Chaetomium thermophilum CTHT_0005620 Putative RNA annealing protein

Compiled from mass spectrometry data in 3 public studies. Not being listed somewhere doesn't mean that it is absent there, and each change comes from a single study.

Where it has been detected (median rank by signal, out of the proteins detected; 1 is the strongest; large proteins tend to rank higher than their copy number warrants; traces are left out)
* cultured cells	#590 of 5000 (1 study)
* mycelium	#1300 of 3700 (1 study)

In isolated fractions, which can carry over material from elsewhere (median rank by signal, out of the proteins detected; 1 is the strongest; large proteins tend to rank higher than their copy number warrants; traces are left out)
* cultured cells, high-molecular-weight SEC fractions	#450 of 3000 (1 study)